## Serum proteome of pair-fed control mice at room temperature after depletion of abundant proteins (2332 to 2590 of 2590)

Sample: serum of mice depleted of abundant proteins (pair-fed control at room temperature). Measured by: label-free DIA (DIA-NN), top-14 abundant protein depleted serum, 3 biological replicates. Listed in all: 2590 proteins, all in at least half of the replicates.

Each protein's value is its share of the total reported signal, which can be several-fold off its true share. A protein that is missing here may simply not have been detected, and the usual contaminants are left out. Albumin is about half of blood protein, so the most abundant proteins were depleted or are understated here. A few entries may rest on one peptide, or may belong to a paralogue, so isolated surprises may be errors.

rank,gene name,protein,abundance (ppm),detected in
2332,Tmem40,Transmembrane protein 40,2.8,3/3
2333,Mup2,Major urinary protein 2,2.8,3/3
2334,Usp39,Ubiquitin carboxyl-terminal hydrolase 39,2.8,3/3
2335,Dctn5,Dynactin subunit 5,2.8,3/3
2336,Fam114a1,Protein Noxp20,2.8,3/3
2337,Atg5,Autophagy protein 5,2.8,3/3
2338,Prmt1,Protein arginine N-methyltransferase 1,2.8,2/3
2339,Serpinh1,Serpin H1,2.8,3/3
2340,Actr1b,Beta-centractin,2.8,2/3
2341,Defa29,Alpha-defensin 29,2.8,3/3
2342,Clip1,CAP-Gly domain-containing linker protein 1,2.8,2/3
2343,Add3,Gamma-adducin,2.8,2/3
2344,Rbm39,RNA-binding protein 39,2.8,3/3
2345,Kiaa0513,Uncharacterized protein KIAA0513,2.7,3/3
2346,Fubp1,Far upstream element-binding protein 1,2.7,2/3
2347,Stat3,Signal transducer and activator of transcription 3,2.7,2/3
2348,Tp53rkb,EKC/KEOPS complex subunit Tp53rkb,2.7,3/3
2349,C1rl,Complement C1r subcomponent-like protein,2.7,2/3
2350,Psma3,Proteasome subunit alpha type-3,2.7,3/3
2351,Trip4,Activating signal cointegrator 1,2.7,3/3
2352,Cyp2f2,Cytochrome P450 2F2,2.7,3/3
2353,Pkn2,Serine/threonine-protein kinase N2,2.7,3/3
2354,Sostdc1,Sclerostin domain-containing protein 1,2.7,3/3
2355,Grem2,Gremlin-2,2.7,2/3
2356,Bag2,BAG family molecular chaperone regulator 2,2.7,3/3
2357,Dock1,Dedicator of cytokinesis protein 1,2.7,3/3
2358,Nasp,Nuclear autoantigenic sperm protein,2.7,2/3
2359,Otub2,Ubiquitin thioesterase OTUB2,2.7,3/3
2360,Hibch,"3-hydroxyisobutyryl-CoA hydrolase, mitochondrial",2.7,3/3
2361,Mug2,Murinoglobulin-2,2.6,3/3
2362,Tbc1d15,TBC1 domain family member 15,2.6,2/3
2363,Psmb4,Proteasome subunit beta type-4,2.6,2/3
2364,Pglyrp2,N-acetylmuramoyl-L-alanine amidase,2.6,2/3
2365,Mcm3,DNA replication licensing factor MCM3,2.6,3/3
2366,Exoc6,Exocyst complex component 6,2.6,3/3
2367,Eif2b1,Translation initiation factor eIF2B subunit alpha,2.6,2/3
2368,Glud1,"Glutamate dehydrogenase 1, mitochondrial",2.6,3/3
2369,UPF0690,UPF0690 protein C1orf52 homolog,2.6,2/3
2370,Glo1,Lactoylglutathione lyase,2.6,2/3
2371,Top3b,DNA topoisomerase 3-beta-1,2.6,2/3
2372,Ankrd28,Serine/threonine-protein phosphatase 6 regulatory ankyrin repeat subunit A,2.6,3/3
2373,Ifi214/Pyhin1,Pyrin and HIN domain-containing protein 1-like,2.6,2/3
2374,Anxa5,Annexin A5,2.6,3/3
2375,Tcerg1,Transcription elongation regulator 1,2.6,2/3
2376,Lgals7,Galectin-7,2.6,3/3
2377,Zfyve1,Zinc finger FYVE domain-containing protein 1,2.6,3/3
2378,Gpi,Glucose-6-phosphate isomerase,2.6,3/3
2379,Ddx3y,ATP-dependent RNA helicase DDX3Y,2.6,3/3
2380,Grem1,Gremlin-1,2.6,3/3
2381,Wbp11,WW domain-binding protein 11,2.6,3/3
2382,Tfcp2,Alpha-globin transcription factor CP2,2.6,3/3
2383,Gps1,COP9 signalosome complex subunit 1,2.5,2/3
2384,Fap,Prolyl endopeptidase FAP,2.5,3/3
2385,F11r,Junctional adhesion molecule A,2.5,3/3
2386,Galnt6,Polypeptide N-acetylgalactosaminyltransferase 6,2.5,2/3
2387,Stk11,Serine/threonine-protein kinase STK11,2.5,3/3
2388,Ripk3,Receptor-interacting serine/threonine-protein kinase 3,2.5,3/3
2389,Ifit2,Interferon-induced protein with tetratricopeptide repeats 2,2.5,3/3
2390,Nccrp1,F-box only protein 50,2.5,3/3
2391,St3gal4,"CMP-N-acetylneuraminate-beta-galactosamide-alpha-2,3-sialyltransferase 4",2.4,3/3
2392,Wdr77,Methylosome protein WDR77,2.4,2/3
2393,Gaa,Lysosomal alpha-glucosidase,2.4,3/3
2394,Ube4b,Ubiquitin conjugation factor E4 B,2.4,3/3
2395,Bcas1,Breast carcinoma-amplified sequence 1 homolog,2.4,3/3
2396,RtcA,RNA 3'-terminal phosphate cyclase,2.4,3/3
2397,Egf,Pro-epidermal growth factor,2.4,3/3
2398,Nae1,NEDD8-activating enzyme E1 regulatory subunit,2.4,2/3
2399,Sart3,"Spliceosome associated factor 3, U4/U6 recycling protein",2.4,3/3
2400,Rps6ka5,Ribosomal protein S6 kinase alpha-5,2.4,3/3
2401,Tbc1d10a,TBC1 domain family member 10A,2.4,3/3
2402,Lima1,LIM domain and actin-binding protein 1,2.4,2/3
2403,Htatsf1,17S U2 SnRNP complex component HTATSF1,2.4,2/3
2404,Phlda3,Pleckstrin homology-like domain family A member 3,2.3,2/3
2405,Snrpc,U1 small nuclear ribonucleoprotein C,2.3,3/3
2406,Rnaseh2b,Ribonuclease H2 subunit B,2.3,3/3
2407,Ric8a/Ric8b,Chaperone Ric-8A,2.3,3/3
2408,Vps26c,Vacuolar protein sorting-associated protein 26C,2.3,3/3
2409,Amt,"Aminomethyltransferase, mitochondrial",2.3,2/3
2410,Rpl22l1,Ribosomal protein eL22-like 1,2.3,2/3
2411,Klhl31,Kelch-like protein 31,2.3,3/3
2412,Tnmd,Tenomodulin,2.3,3/3
2413,Anpep,Aminopeptidase N,2.3,3/3
2414,Ap1g2,AP-1 complex subunit gamma-like 2,2.3,2/3
2415,Pitpnb,Phosphatidylinositol transfer protein beta isoform,2.3,2/3
2416,Ggps1,Geranylgeranyl pyrophosphate synthase,2.3,3/3
2417,Myd88,Myeloid differentiation primary response protein MyD88,2.2,3/3
2418,Birc6,Dual E2 ubiquitin-conjugating enzyme/E3 ubiquitin-protein ligase BIRC6,2.2,3/3
2419,Fbxo7,F-box only protein 7,2.2,3/3
2420,Trip10,Cdc42-interacting protein 4,2.2,2/3
2421,Ddx21,Nucleolar RNA helicase 2,2.2,3/3
2422,Akr1a1,Aldo-keto reductase family 1 member A1,2.2,2/3
2423,Nckap1l,Nck-associated protein 1-like,2.2,2/3
2424,Guca2b,Guanylate cyclase activator 2B,2.2,2/3
2425,Il18bp,Interleukin-18-binding protein,2.2,2/3
2426,Dbr1,Lariat debranching enzyme,2.2,3/3
2427,Cdh13,Cadherin-13,2.2,3/3
2428,Gnmt,Glycine N-methyltransferase,2.2,2/3
2429,Svs3a,Seminal vesicle secretory protein 3A,2.2,2/3
2430,Nme2,Nucleoside diphosphate kinase B,2.1,3/3
2431,Clic5,Chloride intracellular channel protein 5,2.1,3/3
2432,Tagln,Transgelin,2.1,2/3
2433,Arhgap35,Rho GTPase-activating protein 35,2.1,3/3
2434,Prim2,DNA primase large subunit,2.1,2/3
2435,Acp6,Lysophosphatidic acid phosphatase type 6,2.1,2/3
2436,Ilkap,Integrin-linked kinase-associated serine/threonine phosphatase 2C,2.1,3/3
2437,Ewsr1,RNA-binding protein EWS,2.1,2/3
2438,Ppp1r7,Protein phosphatase 1 regulatory subunit 7,2.1,3/3
2439,Eif1ad,Probable RNA-binding protein EIF1AD,2.1,2/3
2440,Lsm6,U6 snRNA-associated Sm-like protein LSm6,2.1,2/3
2441,Prrc1,Protein PRRC1,2.1,3/3
2442,Eloc,Elongin-C,2.1,3/3
2443,Egln1,Egl nine homolog 1,2.1,2/3
2444,Cops3,COP9 signalosome complex subunit 3,2.1,3/3
2445,Atp6v1g2,V-type proton ATPase subunit G 2,2.1,3/3
2446,Rabgap1l,Rab GTPase-activating protein 1-like,2,2/3
2447,Septin5,Septin-5,2,2/3
2448,Etaa1,Ewing's tumor-associated antigen 1 homolog,2,2/3
2449,Mapk1,Mitogen-activated protein kinase 1,2,3/3
2450,Acyp2,Acylphosphatase-2,2,2/3
2451,Ap1s1,AP-1 complex subunit sigma-1A,2,3/3
2452,Eif4a3,Eukaryotic initiation factor 4A-III,2,3/3
2453,S100a11,Protein S100-A11,2,3/3
2454,Spock2,Testican-2,2,3/3
2455,Hspg2,Basement membrane-specific heparan sulfate proteoglycan core protein,2,3/3
2456,Prrc2a,Protein PRRC2A,2,2/3
2457,Cnot1,CCR4-NOT transcription complex subunit 1,2,2/3
2458,Pcmt1,Protein-L-isoaspartate(D-aspartate) O-methyltransferase,2,3/3
2459,Ufl1,E3 UFM1-protein ligase 1,1.9,2/3
2460,Bicd1/Bicd2,Protein bicaudal D homolog 1,1.9,3/3
2461,Stac3,SH3 and cysteine-rich domain-containing protein 3,1.9,3/3
2462,Ampd1,AMP deaminase 1,1.9,2/3
2463,Pcdhga4,Protocadherin gamma-A4,1.9,3/3
2464,Minpp1,Multiple inositol polyphosphate phosphatase 1,1.9,2/3
2465,Anxa7,Annexin A7,1.9,3/3
2466,Ank3,Ankyrin-3,1.9,2/3
2467,Dhx36,ATP-dependent DNA/RNA helicase DHX36,1.9,2/3
2468,Trim72,Tripartite motif-containing protein 72,1.9,2/3
2469,Parg,Poly(ADP-ribose) glycohydrolase,1.9,2/3
2470,Nop56,Nucleolar protein 56,1.9,3/3
2471,Slc43a1,Large neutral amino acids transporter small subunit 3,1.9,2/3
2472,Vbp1,Prefoldin subunit 3,1.8,3/3
2473,Pvalb,Parvalbumin alpha,1.8,2/3
2474,Mtco2,Cytochrome c oxidase subunit 2,1.8,2/3
2475,Mbp,Myelin basic protein,1.8,3/3
2476,Ndrg1,Protein NDRG1,1.8,2/3
2477,Dpyd,Dihydropyrimidine dehydrogenase [NADP(+)],1.8,3/3
2478,Hnrnpll,Heterogeneous nuclear ribonucleoprotein L-like,1.8,2/3
2479,Plod1,"Procollagen-lysine,2-oxoglutarate 5-dioxygenase 1",1.8,3/3
2480,Pdpk1,3-phosphoinositide-dependent protein kinase 1,1.8,2/3
2481,Hprt1,Hypoxanthine-guanine phosphoribosyltransferase,1.8,2/3
2482,Trdn,Triadin,1.7,2/3
2483,Jmjd6,Bifunctional arginine demethylase and lysyl-hydroxylase JMJD6,1.7,3/3
2484,Ckb,Creatine kinase B-type,1.7,2/3
2485,Csnk1d/Csnk1e,Casein kinase I isoform delta,1.7,2/3
2486,Tpt1,Translationally-controlled tumor protein,1.7,3/3
2487,Casp12,Caspase-12,1.7,3/3
2488,Diras2,GTP-binding protein Di-Ras2,1.7,3/3
2489,Itga5,Integrin alpha-5,1.7,3/3
2490,Paox,Peroxisomal N(1)-acetyl-spermine/spermidine oxidase,1.7,3/3
2491,Ibsp,Integrin-binding sialoprotein,1.7,2/3
2492,Cox5a,"Cytochrome c oxidase subunit 5A, mitochondrial",1.7,2/3
2493,Qprt,Nicotinate-nucleotide pyrophosphorylase [carboxylating],1.7,2/3
2494,Htra3,Serine protease HTRA3,1.6,3/3
2495,Hexb,Beta-hexosaminidase subunit beta,1.6,3/3
2496,Kdm3b,Lysine-specific demethylase 3B,1.6,3/3
2497,Vps53,Vacuolar protein sorting-associated protein 53 homolog,1.6,2/3
2498,Wdr45,WD repeat domain phosphoinositide-interacting protein 4,1.6,2/3
2499,Mt4,Metallothionein-4,1.6,3/3
2500,Sod2,"Superoxide dismutase [Mn], mitochondrial",1.6,3/3
2501,Cog5,Conserved oligomeric Golgi complex subunit 5,1.6,3/3
2502,Lmod1,Leiomodin-1,1.6,2/3
2503,Bmp5,Bone morphogenetic protein 5,1.6,2/3
2504,Nck2,Cytoplasmic protein NCK2,1.6,2/3
2505,Obp1a,Odorant-binding protein 1a,1.6,2/3
2506,Flt3lg,Fms-related tyrosine kinase 3 ligand,1.6,2/3
2507,Dcaf8,DDB1- and CUL4-associated factor 8,1.6,3/3
2508,Aqp1,Aquaporin-1,1.5,2/3
2509,Thyn1,Thymocyte nuclear protein 1,1.5,2/3
2510,Rab43,Ras-related protein Rab-43,1.5,2/3
2511,Dkk3,Dickkopf-related protein 3,1.5,2/3
2512,Sulf2,Extracellular sulfatase Sulf-2,1.5,2/3
2513,Custos,Protein CUSTOS,1.5,3/3
2514,Elmo3,Engulfment and cell motility protein 3,1.5,2/3
2515,Plxna2,Plexin-A2,1.5,3/3
2516,Frzb,Secreted frizzled-related protein 3,1.5,2/3
2517,Taco1,Translational activator of cytochrome c oxidase 1,1.5,3/3
2518,Septin6,Septin-6,1.5,2/3
2519,Mapk7,Mitogen-activated protein kinase 7,1.5,2/3
2520,Rpap3,RNA polymerase II-associated protein 3,1.4,3/3
2521,Sf3b6,Splicing factor 3B subunit 6,1.4,2/3
2522,Cd248,Endosialin,1.4,2/3
2523,Adh4,All-trans-retinol dehydrogenase [NAD(+)] ADH4,1.4,2/3
2524,Naa40,N-alpha-acetyltransferase 40,1.4,2/3
2525,Smurf2,E3 ubiquitin-protein ligase SMURF2,1.4,2/3
2526,Habp4,Intracellular hyaluronan-binding protein 4,1.4,2/3
2527,Pkdcc,Extracellular tyrosine-protein kinase PKDCC,1.4,2/3
2528,Dlg3,Disks large homolog 3,1.4,2/3
2529,Adamtsl4,ADAMTS-like protein 4,1.4,3/3
2530,Pxk,PX domain-containing protein kinase-like protein,1.4,2/3
2531,Pes1,Pescadillo homolog,1.4,2/3
2532,Tusc1,Tumor suppressor candidate gene 1 protein homolog,1.4,2/3
2533,Vps51,Vacuolar protein sorting-associated protein 51 homolog,1.3,3/3
2534,Acads,"Short-chain specific acyl-CoA dehydrogenase, mitochondrial",1.3,2/3
2535,Arpc5,Actin-related protein 2/3 complex subunit 5,1.3,2/3
2536,H2ac4/H2ac6/H2ac7/…,Histone H2A type 1-B,1.3,2/3
2537,Sned1,"Sushi, nidogen and EGF-like domain-containing protein 1",1.3,2/3
2538,Ankrd13a,Ankyrin repeat domain-containing protein 13A,1.2,2/3
2539,Flt4,Vascular endothelial growth factor receptor 3,1.2,3/3
2540,Chst2,Carbohydrate sulfotransferase 2,1.2,3/3
2541,Stx18,Syntaxin-18,1.2,3/3
2542,Acap1,"Arf-GAP with coiled-coil, ANK repeat and PH domain-containing protein 1",1.2,2/3
2543,Cdk11b,Cyclin-dependent kinase 11B,1.2,2/3
2544,Hexim1,Protein HEXIM1,1.2,2/3
2545,Zc3h4,Zinc finger CCCH domain-containing protein 4,1.2,2/3
2546,Clip2,CAP-Gly domain-containing linker protein 2,1.1,2/3
2547,Ptma,Prothymosin alpha,1.1,3/3
2548,Fgf1,Fibroblast growth factor 1,1.1,2/3
2549,Rps6kb1,Ribosomal protein S6 kinase beta-1,1.1,2/3
2550,Cops7b,COP9 signalosome complex subunit 7b,1.1,2/3
2551,Cacnb2/Cacnb4/Cacnb1,Voltage-dependent L-type calcium channel subunit beta-2,1.1,2/3
2552,Lmnb1,Lamin-B1,1.1,3/3
2553,Agxt,Alanine--glyoxylate aminotransferase,1.1,2/3
2554,Pdcd5,Programmed cell death protein 5,1,2/3
2555,App,Amyloid-beta precursor protein,1,3/3
2556,Cops5,COP9 signalosome complex subunit 5,1,2/3
2557,Kifap3,Kinesin-associated protein 3,1,3/3
2558,Sytl1,Synaptotagmin-like protein 1,0.99,3/3
2559,Psmb6,Proteasome subunit beta type-6,0.98,2/3
2560,Tmco4,Transmembrane and coiled-coil domain-containing protein 4,0.96,3/3
2561,Gja4,Gap junction alpha-4 protein,0.95,2/3
2562,Mgst1,Microsomal glutathione S-transferase 1,0.95,2/3
2563,Tinagl1,Tubulointerstitial nephritis antigen-like,0.93,2/3
2564,Rps28,Small ribosomal subunit protein eS28,0.92,3/3
2565,Mcm5,DNA replication licensing factor MCM5,0.91,3/3
2566,Arfgap2,ADP-ribosylation factor GTPase-activating protein 2,0.9,2/3
2567,Pitrm1,"Presequence protease, mitochondrial",0.89,2/3
2568,Kyat3,Kynurenine--oxoglutarate transaminase 3,0.87,2/3
2569,Pxdn,Peroxidasin homolog,0.85,2/3
2570,Dgkg,Diacylglycerol kinase gamma,0.85,2/3
2571,Tpst2,Protein-tyrosine sulfotransferase 2,0.84,2/3
2572,Macroh2a1,Core histone macro-H2A.1,0.78,2/3
2573,Col8a1,Collagen alpha-1(VIII) chain,0.76,2/3
2574,Exoc3l4,Exocyst complex component 3-like protein 4,0.75,2/3
2575,Rtp4,Receptor-transporting protein 4,0.73,2/3
2576,Smarca4,SWI/SNF-related matrix-associated actin-dependent regulator of chromatin subfamily A member 4,0.72,2/3
2577,Lsm3,U6 snRNA-associated Sm-like protein LSm3,0.71,2/3
2578,Igbp1/Igbp1b,Immunoglobulin-binding protein 1,0.7,2/3
2579,Toe1,Target of EGR1 protein 1,0.67,3/3
2580,Ywhag,14-3-3 protein gamma,0.62,2/3
2581,Trub1,Pseudouridylate synthase TRUB1,0.58,2/3
2582,Ppm1g,Protein phosphatase 1G,0.57,2/3
2583,Tbk1,Serine/threonine-protein kinase TBK1,0.55,2/3
2584,Atp5if1,"ATPase inhibitor, mitochondrial",0.53,2/3
2585,Traf3,TNF receptor-associated factor 3,0.5,2/3
2586,Ivd,"Isovaleryl-CoA dehydrogenase, mitochondrial",0.49,2/3
2587,Samd9l,Sterile alpha motif domain-containing protein 9-like,0.47,2/3
2588,Ap1g1,AP-1 complex subunit gamma-1,0.44,2/3
2589,Gimap8,GTPase IMAP family member 8,0.34,2/3
2590,Nono,Non-POU domain-containing octamer-binding protein,0.22,2/3